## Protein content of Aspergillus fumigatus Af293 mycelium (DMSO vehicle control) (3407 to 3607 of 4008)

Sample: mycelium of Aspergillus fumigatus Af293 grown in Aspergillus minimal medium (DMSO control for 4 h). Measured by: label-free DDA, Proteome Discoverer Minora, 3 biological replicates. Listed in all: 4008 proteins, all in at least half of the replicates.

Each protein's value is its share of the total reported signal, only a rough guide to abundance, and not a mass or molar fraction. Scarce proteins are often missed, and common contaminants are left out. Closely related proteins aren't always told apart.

rank	gene or accession	protein	abundance (ppm)	detected in
3407	Afu5g04140	Secretin-like G-protein coupled receptor	3.5	3/3
3408	Afu1g15400		3.5	3/3
3409	Afu5g01750		3.5	3/3
3410	Afu5g11200		3.5	3/3
3411	Afu2g02420		3.5	3/3
3412	Afu1g04315	Ortholog of A. nidulans FGSC A4 : AN0466, A. oryzae RIB40 : AO090003000918, Aspergillus wentii : Aspwe1_0037360 and Aspergillus sydowii : Aspsy1_0041113	3.5	3/3
3413	Afu6g13190	Ortholog(s) have drug transmembrane transporter activity, nucleoside transmembrane transporter activity, against a concentration gradient, symporter	3.5	3/3
3414	Afu7g04450	Has domain(s) with predicted role in signal transduction and intracellular localization	3.5	3/3
3415	Afu4g00950		3.5	3/3
3416	Afu6g07930		3.4	3/3
3417	Afu1g11920	Ortholog(s) have role in establishment or maintenance of cell polarity and cell tip localization	3.4	3/3
3418	Afu1g13460	Ortholog(s) have rRNA (uridine-N3-)-methyltransferase activity, role in rRNA base methylation and cytoplasm localization	3.4	3/3
3419	Afu5g08950	Ortholog(s) have GTPase activity, signal transducer activity	3.4	3/3
3420	Afu4g04140		3.4	3/3
3421	Afu5g09060	Ortholog(s) have U4/U6 x U5 tri-snRNP complex, cytosol localization	3.4	3/3
3422	Afu1g17200	Fusarinine C non-ribosomal peptide synthetase (NRPS), putative	3.4	3/3
3423	Afu1g05490		3.4	3/3
3424	Afu5g10820		3.4	3/3
3425	Afu4g12340	Putative mitochondrial carrier protein	3.4	3/3
3426	Afu1g01700		3.4	3/3
3427	Afu1g14620		3.4	3/3
3428	Afu2g04230	Putative fumarylacetoacetate hydrolase:induced by L-tyrosine	3.4	3/3
3429	Afu2g12780		3.4	3/3
3430	Afu4g12310		3.4	3/3
3431	Afu2g05020		3.4	3/3
3432	Afu2g05890		3.4	3/3
3433	Afu2g12110	Ortholog(s) have cytoplasm localization	3.4	3/3
3434	Afu4g10270		3.3	3/3
3435	Afu2g08440	Has domain(s) with predicted ubiquitinyl hydrolase activity and role in protein deubiquitination, ubiquitin-dependent protein catabolic process	3.3	3/3
3436	Afu6g11460	Has domain(s) with predicted nucleic acid binding, nucleotide binding activity	3.3	3/3
3437	Afu8g04440	Ortholog(s) have role in cleistothecium development and COP9 signalosome localization	3.3	3/3
3438	Afu2g05730	Putative siderophore transporter	3.3	3/3
3439	Afu7g03830	DNA repair protein	3.3	3/3
3440	Afu4g14820	Transferase family protein	3.3	3/3
3441	Afu1g10340	Putative Mpv17/PMP22 family integral membrane protein	3.3	3/3
3442	Afu5g05570	Ortholog(s) have ATP binding, nucleoside-triphosphatase activity	3.3	3/3
3443	Afu6g04220	Ortholog(s) have role in retrograde transport, endosome to Golgi and cytosol, late endosome, nucleus localization	3.3	3/3
3444	Afu3g04000	Ortholog(s) have fungal-type vacuole membrane localization	3.3	3/3
3445	Afu6g06650		3.3	3/3
3446	Afu2g11500	Ortholog(s) have aralkylamine N-acetyltransferase activity, diamine N-acetyltransferase activity, role in chromatin organization and cytoplasm localization	3.3	3/3
3447	Afu5g03330		3.3	3/3
3448	Afu2g17540	Multicopper oxidase abr1	3.3	3/3
3449	Afu2g01090	Ortholog(s) have cytosol, nucleus localization	3.3	3/3
3450	Afu4g07980	Ortholog(s) have cytosol, nucleus localization	3.3	3/3
3451	Afu5g11670	Ortholog(s) have tRNA methyltransferase activity, role in tRNA methylation, wybutosine biosynthetic process and cytosol, mitochondrion, nucleus localization	3.2	3/3
3452	Afu5g05670	Ortholog of Aspergillus fumigatus A1163 : AFUB_053210 and Aspergillus terreus NIH2624 : ATET_09465	3.2	3/3
3453	Afu4g09790		3.2	3/3
3454	Afu2g04650	Ortholog(s) have cytoplasm localization	3.2	3/3
3455	Afu5g08560	Ortholog(s) have endoplasmic reticulum, fungal-type vacuole, integral component of membrane localization	3.2	3/3
3456	Afu2g10640		3.2	3/3
3457	Afu4g03730		3.2	3/3
3458	Afu6g12760	Ortholog(s) have role in attachment of GPI anchor to protein and GPI-anchor transamidase complex localization	3.2	3/3
3459	Afu3g11840	Has domain(s) with predicted oxidoreductase activity and role in oxidation-reduction process	3.2	3/3
3460	Afu6g13640		3.2	3/3
3461	Afu5g09930		3.2	3/3
3462	Afu5g07060		3.2	3/3
3463	Afu2g05310	Has domain(s) with predicted DNA binding, RNA polymerase II transcription factor activity, sequence-specific DNA binding, zinc ion binding activit	3.2	3/3
3464	Afu7g04730	Putative siderophore transporter	3.2	3/3
3465	Afu5g10620	Has domain(s) with predicted protein heterodimerization activity, sequence-specific DNA binding activity and intracellular localization	3.1	3/3
3466	Afu3g10200		3.1	3/3
3467	Afu5g07670	Has domain(s) with predicted cytoplasm localization	3.1	3/3
3468	Afu2g14750	Putative endo-arabinase	3.1	3/3
3469	Afu7g05910	Purine transporter	3.1	3/3
3470	Afu2g09740	Ortholog(s) have mitochondrion localization	3.1	3/3
3471	Afu2g14180	Ortholog(s) have role in tRNA methylation and cytosol, nucleus localization	3.1	3/3
3472	Afu5g08530	Ortholog(s) have phosphatidylinositol-3,5-bisphosphate binding activity and role in macroautophagy, piecemeal microautophagy of nucleus	3.1	3/3
3473	Afu8g07200	Ortholog(s) have role in response to amino acid	3	3/3
3474	Afu4g09900	Ortholog(s) have cytoplasm, nucleus localization	3	3/3
3475	Afu6g04265		3	3/3
3476	Afu4g12100	Ortholog(s) have role in cellular response to biotic stimulus, cellular response to starvation and cytoplasmic translation, more	3	3/3
3477	Afu2g01980	Has domain(s) with predicted DNA binding, RNA binding activity and role in RNA metabolic process	3	3/3
3478	Afu6g10370		3	3/3
3479	Afu3g10140	Ortholog(s) have mitochondrion localization	3	3/3
3480	Afu8g01070	Putative C-5 sterol desaturase C-like protein	3	3/3
3481	Afu2g04800	Ortholog(s) have role in maturation of SSU-rRNA from tricistronic rRNA transcript (SSU-rRNA, 5.8S rRNA, LSU-rRNA) and cytoplasm, nucleus localization	3	3/3
3482	Afu1g07320		3	3/3
3483	Afu8g01850	Has domain(s) with predicted inorganic phosphate transmembrane transporter activity, role in phosphate ion transport and membrane localization	3	3/3
3484	Afu3g03430	ABC multidrug transporter SitT, putative	3	3/3
3485	Afu5g09700		3	3/3
3486	Afu6g04250		3	3/3
3487	Afu3g08190	Ortholog of A. nidulans FGSC A4 : AN2935, A. oryzae RIB40 : AO090005001459, Aspergillus wentii : Aspwe1_0041896 and Aspergillus sydowii : Aspsy1_0066733	3	3/3
3488	Afu2g03820	Ortholog(s) have oxaloacetase activity and role in oxalate metabolic process, oxaloacetate metabolic process	3	3/3
3489	Afu2g15860		3	3/3
3490	Afu1g14600	Transcription initiation factor IID	2.9	3/3
3491	Afu6g04170	Ortholog(s) have ATPase activity, tRNA binding activity, role in tRNA modification and Elongator holoenzyme complex, cytosol, nucleus localization	2.9	3/3
3492	Afu3g13870	Putative GATA-type transcriptional activator	2.9	3/3
3493	Afu8g06920		2.9	3/3
3494	Afu8g04410		2.9	3/3
3495	Afu2g04470		2.9	3/3
3496	Afu2g11960		2.9	3/3
3497	Afu6g13310	Ortholog(s) have role in proteasome regulatory particle assembly and cytosol, nucleus localization	2.9	3/3
3498	Afu1g13880	Has domain(s) with predicted snoRNA binding activity and role in ribosome biogenesis, snRNA pseudouridine synthesis	2.9	3/3
3499	Afu5g06690	Ortholog(s) have rDNA binding activity	2.9	3/3
3500	Afu5g01730	Has domain(s) with predicted DNA binding, chromatin binding activity	2.9	3/3
3501	Afu3g09110	Ortholog(s) have cytoplasm, nucleus localization	2.9	3/3
3502	Afu2g11490		2.9	3/3
3503	Afu1g09060	Ortholog(s) have Clr6 histone deacetylase complex I'', Rpd3L-Expanded complex, Rpd3S complex localization	2.9	3/3
3504	Afu3g11310		2.9	2/3
3505	Afu3g14350		2.9	3/3
3506	Afu6g10290	Predicted GPI anchored protein	2.9	3/3
3507	Afu6g13200	Autophagy regulatory protein	2.9	3/3
3508	Afu3g11320		2.9	3/3
3509	Afu2g03320		2.9	3/3
3510	Afu1g12910	Putative ABC fatty acid transporter	2.8	3/3
3511	Afu2g02980	Has domain(s) with predicted ER retention sequence binding activity, role in protein retention in ER lumen and integral component of membrane localization	2.8	3/3
3512	Afu2g13760	Ortholog(s) have role in ascospore-type prospore assembly and prospore membrane localization	2.8	3/3
3513	Afu3g12520		2.8	3/3
3514	Afu4g03320	Putative cation exchanger	2.8	3/3
3515	Afu1g13580	Ortholog(s) have role in protein localization to kinetochore and condensed nuclear chromosome kinetochore, nuclear pore, nucleoplasm localization	2.8	3/3
3516	Afu1g05420	Ortholog(s) have role in cellular response to drug	2.8	3/3
3517	Afu6g07310	Has domain(s) with predicted calcium ion binding, zinc ion binding activity	2.8	3/3
3518	Afu1g16700	Ortholog(s) have beta-galactosidase activity and role in carbohydrate metabolic process	2.8	3/3
3519	Afu8g00360	NlpC-like protein	2.8	3/3
3520	Afu5g01590	Has domain(s) with predicted role in isoprenoid biosynthetic process	2.8	3/3
3521	Afu4g13890		2.8	3/3
3522	Afu4g07040	Putative secreted aspartic-type endopeptidase	2.8	3/3
3523	Afu1g09560		2.8	3/3
3524	Afu6g07150		2.8	3/3
3525	Afu7g00120	Beta-lactamase-like thioesterase nscB	2.8	3/3
3526	Afu7g02510		2.8	3/3
3527	Afu3g06720	Ortholog of Aspergillus fumigatus A1163 : AFUB_042330	2.8	3/3
3528	Afu4g13040	Ortholog(s) have role in vesicle-mediated transport and endoplasmic reticulum, integral component of Golgi membrane localization	2.8	3/3
3529	Afu2g14580	Ortholog(s) have role in hyphal growth and endoplasmic reticulum localization	2.7	3/3
3530	Afu5g07430	Ortholog(s) have Rho guanyl-nucleotide exchange factor activity	2.7	3/3
3531	Afu6g04460		2.7	3/3
3532	Afu4g08750	Ortholog of A. nidulans FGSC A4 : AN1654, A. niger CBS 513.88 : An04g03610, Aspergillus wentii : Aspwe1_0034423 and Aspergillus sydowii : Aspsy1_0084030	2.7	3/3
3533	Afu6g11370	Ortholog(s) have role in Golgi to plasma membrane transport, exocyst assembly, exocyst localization, spliceosomal complex assembly	2.7	3/3
3534	Afu5g05720	Ortholog(s) have cytosol, nucleus localization	2.7	3/3
3535	Afu2g04680	Protein serine/threonine kinase	2.7	3/3
3536	Afu2g00460	Has domain(s) with predicted oxidoreductase activity and role in metabolic process	2.7	3/3
3537	Afu8g07170	Ortholog(s) have extracellular region localization	2.7	3/3
3538	Afu7g06680	AAA-family ATPase	2.7	3/3
3539	Afu8g07110	Has domain(s) with predicted ATP binding, alanine-tRNA ligase activity, ligase activity, forming aminoacyl-tRNA and related compounds activity, role in	2.7	3/3
3540	Afu5g04100	Putative G-protein coupled receptor	2.7	3/3
3541	Afu6g04980	Has domain(s) with predicted oxidoreductase activity and role in oxidation-reduction process	2.7	3/3
3542	Afu5g12740	Putative MFS multidrug transporter	2.7	3/3
3543	Afu2g12260	Cytochrome c oxidase assembly protein	2.7	3/3
3544	Afu5g07690	Ortholog of A. nidulans FGSC A4 : AN1203, Aspergillus wentii : Aspwe1_0174894, Aspergillus versicolor : Aspve1_0135438 and Aspergillus sydowii : Aspsy1_0079229	2.7	3/3
3545	Afu2g11080	Ortholog(s) have endoplasmic reticulum localization	2.6	3/3
3546	Afu3g08170		2.6	3/3
3547	Afu2g15910		2.6	3/3
3548	Afu1g08767	Ortholog(s) have role in sporocarp development involved in sexual reproduction	2.6	3/3
3549	Afu1g15940	Ortholog(s) have endoplasmic reticulum localization	2.6	3/3
3550	Afu2g01860		2.6	3/3
3551	Afu3g14310	Has domain(s) with predicted nucleic acid binding, zinc ion binding activity	2.6	3/3
3552	Afu5g07540	Ortholog(s) have endoplasmic reticulum localization	2.6	3/3
3553	Afu3g12420	Ortholog(s) have extracellular region localization	2.6	3/3
3554	Afu2g05080	Ortholog(s) have role in establishment of spindle localization and mitotic spindle localization	2.6	3/3
3555	Afu1g11660		2.6	3/3
3556	Afu6g11210	3-oxoacyl-(acyl-carrier-protein) reductase with a predicted role in lipid and fatty acid synthesis	2.6	3/3
3557	Afu2g00500		2.6	3/3
3558	Afu2g16770	Ortholog(s) have coenzyme A transmembrane transporter activity, role in coenzyme A transport and mitochondrial inner membrane localization	2.6	3/3
3559	Afu5g06520		2.6	3/3
3560	Afu5g12470		2.6	3/3
3561	Afu3g03410	Enoyl-CoA hydratase/isomerase family protein	2.5	3/3
3562	Afu6g04390	Ortholog(s) have DNA replication origin binding, ubiquitin protein ligase activity, ubiquitin-protein transferase activity	2.5	3/3
3563	Afu6g09220	Has domain(s) with predicted ATP binding, DNA binding, helicase activity, nucleic acid binding activity	2.5	3/3
3564	Afu4g13020	Has domain(s) with predicted nucleic acid binding, zinc ion binding activity	2.5	3/3
3565	Afu2g06080	Ortholog(s) have cytosol, nucleus localization	2.5	3/3
3566	Afu2g07430	Ortholog(s) have mitochondrion localization	2.5	3/3
3567	Afu2g01130	Ortholog(s) have cytosol, nucleus localization	2.5	3/3
3568	Afu6g02220	Major facilitator superfamily (MFS) toxin efflux pump	2.5	3/3
3569	Afu4g07010	Ortholog(s) have cytosol, nucleus localization	2.5	3/3
3570	Afu1g01812	Has domain(s) with predicted role in transmembrane transport and integral component of membrane localization	2.5	2/3
3571	Afu1g12990	Ortholog(s) have role in potassium ion transport, proton transport and integral component of mitochondrial inner membrane localization	2.5	3/3
3572	Afu2g13330	Ortholog(s) have NMS complex, Ndc80 complex, condensed nuclear chromosome kinetochore, cytosol, mitotic spindle pole body localization	2.5	3/3
3573	Afu1g07630	Ortholog(s) have mRNA binding, single-stranded DNA binding, translation regulator activity and role in positive regulation of translation	2.5	3/3
3574	Afu2g01060	Has domain(s) with predicted role in signal transduction and intracellular localization	2.5	3/3
3575	Afu4g09760		2.4	3/3
3576	Afu3g14000	Ortholog(s) have role in mitotic sister chromatid segregation and cytosol, nucleus localization	2.4	3/3
3577	Afu6g02490		2.4	3/3
3578	Afu5g08470	Putative AMP-binding enzyme	2.4	3/3
3579	Afu3g10290	Has domain(s) with predicted nucleus localization	2.4	3/3
3580	Afu1g02710	Ortholog(s) have mitochondrial outer membrane localization	2.4	3/3
3581	Afu1g03560	Ortholog(s) have role in fatty acid metabolic process	2.4	3/3
3582	Afu4g12290	Ortholog(s) have structural molecule activity	2.3	3/3
3583	Afu6g04420		2.3	3/3
3584	Afu5g08235	Has domain(s) with predicted hydrolase activity	2.3	3/3
3585	Afu6g08110	Has domain(s) with predicted DNA binding, zinc ion binding activity, role in DNA repair and intracellular localization	2.3	3/3
3586	Afu6g04910		2.3	3/3
3587	Afu6g02030	Transcript up-regulated in conidia exposed to neutrophils	2.3	3/3
3588	Afu1g02050	Ortholog(s) have role in cell separation after cytokinesis and barrier septum, cell division site, cell tip, cytosol, nucleus localization	2.3	3/3
3589	Afu1g07180	Ortholog(s) have RNA-DNA hybrid ribonuclease activity, role in RNA catabolic process and cytoplasm, nuclear chromatin, nucleolus localization	2.3	3/3
3590	Afu1g12700		2.3	3/3
3591	Afu6g02060	Ortholog(s) have mRNA binding, protein domain specific binding activity	2.3	3/3
3592	Afu3g07330		2.3	3/3
3593	Afu1g11690		2.3	3/3
3594	Afu1g06460	Has domain(s) with predicted role in mRNA processing	2.3	3/3
3595	Afu5g00680		2.2	3/3
3596	Afu5g11470		2.2	3/3
3597	Afu7g01610	Ortholog(s) have extracellular region localization	2.2	3/3
3598	Afu6g13010	Has domain(s) with predicted GTP binding activity and role in barrier septum assembly	2.2	3/3
3599	Afu1g15350		2.2	3/3
3600	Afu1g07340	Ortholog(s) have role in hyphal growth	2.2	3/3
3601	Afu6g04000		2.2	3/3
3602	Afu1g06290	Ortholog(s) have mRNA binding activity, role in maturation of SSU-rRNA from tricistronic rRNA transcript (SSU-rRNA, 5.8S rRNA, LSU-rRNA) and 90S preribosom	2.2	3/3
3603	Afu6g12180	Fungal dehydrin-like protein that plays a role in oxidative, osmotic and pH stress responses	2.2	3/3
3604	Afu8g05210	Ortholog(s) have mitochondrion localization	2.2	3/3
3605	Afu1g13630		2.2	3/3
3606	Afu4g11660	Ortholog(s) have methylated histone binding activity	2.2	3/3
3607	Afu1g05160	Ortholog(s) have RNA polymerase I activity, RNA polymerase II activity, RNA polymerase III activity, RNA-directed RNA polymerase activity	2.2	3/3